# Protein content of mock-transfected human pancreatic cancer cells (rows 1–496 of 3973)

Cultured human pancreatic cancer cells carrying a mock (empty) construct were lysed whole and their proteins digested with trypsin. Proteins were then identified and quantified by label-free mass spectrometry. These cells served as the control for cells engineered to overexpress the glycosyltransferase B3GNT5.

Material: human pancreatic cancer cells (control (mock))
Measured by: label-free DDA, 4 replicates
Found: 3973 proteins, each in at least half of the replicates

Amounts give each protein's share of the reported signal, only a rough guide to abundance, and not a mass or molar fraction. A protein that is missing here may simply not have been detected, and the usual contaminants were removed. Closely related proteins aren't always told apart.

Symbol	Share (%)
VIM	8.6
H4C1	2.9
HSPD1	2.5
HSPA5	1.7
ATP5F1B	1.4
ATP5F1A	1.4
H1-3	1.3
H2BC18	1
HSPA9	1
LRPPRC	0.97
HSP90B1	0.89
H2AC14	0.83
CSE1L	0.79
HNRNPM	0.78
PDIA3	0.68
HADHA	0.6
MDH2	0.58
HSPA8	0.56
ACO2	0.54
NCL	0.52
P4HB	0.51
LMNA	0.5
LMNB1	0.49
GAPDH	0.49
GOLGB1	0.47
NPM1	0.44
PPIB	0.43
NES	0.42
PDIA4	0.4
HNRNPA2B1	0.4
VARS1	0.39
GANAB	0.38
TUFM	0.37
DHX9	0.37
HADHB	0.37
PHB2	0.36
AHNAK	0.35
ANXA6	0.35
CALR	0.34
FN1	0.32
LONP1	0.32
SERPINH1	0.31
PLEC	0.31
PHB1	0.3
PDIA6	0.3
GOT2	0.3
PRPF8	0.29
SHMT2	0.28
PKM	0.28
HNRNPA1	0.27
CANX	0.27
NUMA1	0.25
H1-5	0.25
CLTC	0.24
NAT10	0.24
EIF4A3	0.24
VDAC2	0.24
HSPE1	0.23
LMNB2	0.23
HYOU1	0.23
TPR	0.23
ENO1	0.22
UBA52	0.22
ANXA5	0.22
RPL4	0.21
TARS1	0.21
PRKDC	0.21
PRKCSH	0.2
RPN1	0.2
RABGAP1	0.19
ILF3	0.19
CKAP4	0.19
HNRNPC	0.19
VDAC1	0.19
IMMT	0.19
HNRNPU	0.18
RPS4X	0.18
VWA8	0.18
PGK1	0.18
DDX21	0.18
SFPQ	0.18
LDHA	0.17
FH	0.17
SYNM	0.17
H2AZ2	0.17
TPI1	0.17
ACTB	0.17
MYH9	0.17
PCK2	0.17
HSP90AB1	0.16
RBM12B	0.16
NUP210	0.15
SPTAN1	0.15
GSS	0.15
ECH1	0.15
CYCS	0.15
ACADM	0.15
ACAA2	0.15
ETFB	0.15
NOP56	0.15
MACROH2A1	0.14
ANXA2	0.14
PARP1	0.14
HMGA2	0.14
LDHB	0.14
FASN	0.14
ATP5PO	0.13
VCP	0.13
SF3B1	0.13
IDH2	0.13
GPX8	0.13
IARS2	0.13
SCAF11	0.13
DDOST	0.13
DYNC1H1	0.13
ALDOA	0.13
DNAJC13	0.12
DIABLO	0.12
GLUD1	0.12
MATR3	0.12
SYNCRIP	0.12
ACADVL	0.12
CS	0.12
SNRNP200	0.12
GFAP	0.12
HNRNPK	0.12
ADAR	0.12
HP1BP3	0.12
H3-3A	0.11
DLD	0.11
RPS3	0.11
ATP1A1	0.11
MYO1C	0.11
ATP5F1C	0.11
ERP29	0.11
HSD17B10	0.11
NONO	0.11
TOP1	0.11
RPS16	0.11
RPL7A	0.11
TFRC	0.11
EEF2	0.11
SF3B2	0.11
AIFM1	0.11
COX4I1	0.11
DDB1	0.11
SLC3A2	0.11
ALDH1L2	0.11
PFN1	0.11
VCL	0.1
DLAT	0.1
XRCC6	0.1
FBL	0.1
SRRM2	0.1
TMED10	0.1
ACAT1	0.1
SLIRP	0.099
EFTUD2	0.097
LMAN1	0.097
PNN	0.096
RAB7A	0.096
MEOX2	0.096
RPS3A	0.096
PDHA1	0.095
IGF2R	0.094
HNRNPA3	0.094
PDCD11	0.093
RPL3	0.093
SSBP1	0.093
HSD17B4	0.093
RPL6	0.092
RPN2	0.092
DLST	0.092
YWHAE	0.092
ACTC1	0.091
ERO1A	0.09
LRRC59	0.09
DKC1	0.09
THRAP3	0.089
TUBB	0.089
RPL23A	0.088
TCOF1	0.088
DDX17	0.088
SLC25A3	0.088
NDUFS1	0.088
SDHB	0.087
TCP1	0.087
STIP1	0.087
SPTBN1	0.086
ATXN2L	0.085
CHD4	0.084
ALDH1B1	0.084
TRAP1	0.084
DHX15	0.084
MOGS	0.084
ATP5PB	0.083
PSIP1	0.083
MTCH2	0.083
CCT8	0.083
XRCC5	0.082
RBMX	0.082
CKMT1A	0.081
SF3B3	0.081
ME2	0.081
RPS18	0.08
DEK	0.08
PRDX1	0.08
PDHB	0.079
NNT	0.078
DDX5	0.078
PPP6R3	0.078
RPL8	0.078
EEA1	0.078
UQCRFS1	0.078
HNRNPR	0.077
UQCRC1	0.077
ALDH18A1	0.077
RPL7	0.077
FKBP10	0.076
FLNA	0.076
PNPT1	0.075
TIMM44	0.074
RPL27	0.074
ATP2A2	0.074
RPL13	0.074
CHAMP1	0.074
ACIN1	0.073
HMG20A	0.073
ITGB1	0.073
STOML2	0.072
ALDH2	0.072
RPLP0	0.072
HSP90AA1	0.071
RPS19	0.071
BAZ1B	0.071
RPL12	0.071
MYH10	0.07
RPS9	0.07
SLC25A12	0.07
IQGAP1	0.07
TRIM28	0.07
GLG1	0.069
RCC1	0.069
HNRNPL	0.069
MACROH2A2	0.069
CPT2	0.069
CMPK1	0.069
TOP2B	0.068
PGAM5	0.068
PSAT1	0.068
NPEPPS	0.068
RAN	0.067
BCAP31	0.067
MKI67	0.067
SMC1A	0.067
LETM1	0.067
PRRC2C	0.066
ALDH7A1	0.065
UQCRC2	0.065
RSL1D1	0.065
ACOT1	0.064
NOP2	0.064
CCT6A	0.064
AFG3L2	0.064
PABPC1	0.063
SDHA	0.063
CCT3	0.063
EIF2S2	0.063
GTPBP4	0.062
SUCLG2	0.062
SRSF7	0.062
PSMD11	0.062
EPRS1	0.062
RPS14	0.062
RPL10A	0.062
ECHS1	0.061
C1QBP	0.061
SMARCA5	0.061
EPHX1	0.061
TMEM43	0.06
SUPT16H	0.06
RIOX1	0.06
SRSF1	0.06
RPL5	0.059
ALYREF	0.059
ACSL3	0.059
IDH3B	0.058
TBL3	0.058
DDX27	0.058
AP2A1	0.058
GPD2	0.058
IGF2BP3	0.058
PGAM1	0.057
HK1	0.057
NOP58	0.057
LMAN2	0.057
ACLY	0.057
PLOD1	0.056
CDC27	0.056
TMEM33	0.056
RPL17	0.056
UGGT1	0.056
SLC1A5	0.056
XAB2	0.056
P4HA1	0.055
STX4	0.055
SF3A1	0.055
PA2G4	0.055
PDCD6IP	0.055
NUP93	0.054
HMGA1	0.054
RPS15A	0.054
CCT2	0.054
ECI2	0.053
FAM120A	0.053
GART	0.053
MCM2	0.053
BCLAF1	0.053
TRA2B	0.053
CCT5	0.053
PMPCA	0.053
THOC2	0.053
IDH3A	0.053
HADH	0.053
CAND1	0.053
SNRPB	0.053
SND1	0.053
RPS2	0.052
POR	0.052
CPT1A	0.052
CCDC47	0.052
ACO1	0.051
DDX23	0.051
KPNB1	0.051
SUCLA2	0.051
HARS1	0.051
TMED9	0.05
RPS13	0.05
SNRPD3	0.05
RPL23	0.05
LBR	0.05
RUVBL2	0.05
CFL1	0.049
SNRPD2	0.049
UBA1	0.049
HNRNPD	0.049
MRPL13	0.049
ETFA	0.049
SLC25A13	0.049
PRDX3	0.049
HSPA1B	0.049
FLNC	0.049
ILF2	0.048
EIF4A1	0.048
AHCY	0.048
RPS25	0.048
EEF1A1	0.048
CNDP2	0.048
RAP1GDS1	0.048
DPYSL2	0.048
ESYT1	0.048
PTBP1	0.048
APMAP	0.048
RUVBL1	0.048
NUP205	0.047
PRDX2	0.047
FDXR	0.047
TKT	0.047
TXNDC5	0.047
CCT7	0.047
NSF	0.047
NUP153	0.046
NDUFA9	0.046
GTF2I	0.046
ATAD3A	0.046
NUP155	0.046
NIBAN1	0.046
CHCHD3	0.045
SON	0.045
TLN1	0.045
PRPF19	0.045
SMCHD1	0.045
SNRPA1	0.045
ITGAV	0.044
YES1	0.044
HEATR1	0.044
RDH14	0.044
BOP1	0.044
CCT4	0.044
AK3	0.043
H3-7	0.043
TOR1AIP1	0.043
HSPA4	0.043
CKAP5	0.043
CYB5R3	0.043
NOL6	0.043
SSB	0.043
ANXA11	0.042
RAB11B	0.042
KIF5B	0.042
MTHFD1L	0.042
TOMM40	0.042
TOP2A	0.042
TECR	0.042
MTHFD2	0.042
PRDX6	0.042
SMC3	0.042
DDX3X	0.041
RBM14	0.041
IARS1	0.041
ATP5ME	0.041
RBM28	0.041
MRPL3	0.041
GBA1	0.041
H2AC21	0.041
RPL13A	0.041
BSG	0.041
SLC25A22	0.04
WDR36	0.04
AK2	0.04
ATP5MF	0.04
MCCC2	0.04
SF1	0.04
NOLC1	0.04
KHDRBS1	0.04
ATP5PD	0.04
SFXN1	0.04
SSRP1	0.04
PRDX4	0.039
LASP1	0.039
GAPVD1	0.039
PRDX5	0.039
MCM7	0.039
PLD3	0.039
RPS11	0.039
CAT	0.039
NUP98	0.039
ERP44	0.039
FERMT2	0.039
AHCTF1	0.039
TRNT1	0.039
PPIA	0.039
UTP14A	0.039
MAP2K1	0.039
MCM3	0.039
ATP6V1A	0.038
MCM4	0.038
NDUFS3	0.038
NCBP1	0.038
MRPL37	0.038
MYBBP1A	0.038
NCLN	0.038
TAMM41	0.038
BMS1	0.038
RPL18	0.038
RPS8	0.038
MT-CO2	0.037
PHGDH	0.037
TRMT10C	0.037
SAMM50	0.037
EEF1G	0.037
NUP214	0.037
DNAJC10	0.037
OXCT1	0.037
NDUFS2	0.037
PNPLA6	0.037
PRPF6	0.036
NCAPH2	0.036
TSFM	0.036
IGF2BP1	0.036
PPA2	0.036
SNRNP40	0.036
KPNA2	0.036
ACOT7	0.036
SLTM	0.036
ARL6IP5	0.036
DARS2	0.036
PSME1	0.036
RPL31	0.036
CEBPZ	0.035
H1-0	0.035
PSMD2	0.035
BRIX1	0.035
ACAD9	0.035
LAMB1	0.035
U2AF2	0.035
MIA2	0.035
GLDC	0.035
ATP1B1	0.035
EWSR1	0.035
PPP1CB	0.035
LAP3	0.035
DDX18	0.035
U2SURP	0.034
PIK3C2A	0.034
RPS6	0.034

Vimentin leads the list, and nestin and fibronectin are also near the top, which fits a pancreatic cancer line with mesenchymal features. The rest of the top is mostly mitochondrial enzymes, ER chaperones and protein disulfide-isomerases, and histones. Actin, tubulins and ribosomal proteins do not appear among the leading entries, which is unusual for a whole-cell lysate.